## Putative glutamine synthetase (PA14_38140) in Pseudomonas aeruginosa [A0A0H2ZA90]

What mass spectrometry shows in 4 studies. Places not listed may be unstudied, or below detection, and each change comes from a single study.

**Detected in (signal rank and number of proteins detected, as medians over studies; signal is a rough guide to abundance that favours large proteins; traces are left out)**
- cultured cells [#1600 of 2700 (4 studies, 1300 to 3000)]

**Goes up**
- transition to carbon starvation (immediately after switch) vs 48 h nitrogen starvation — Pseudomonas aeruginosa UCBPP-PA14 cells in MOPS minimal medium — 2.5x (n=4)
- 24 h carbon starvation (after nitrogen starvation) vs 48 h nitrogen starvation — Pseudomonas aeruginosa UCBPP-PA14 cells in MOPS minimal medium — 2.4x (n=4)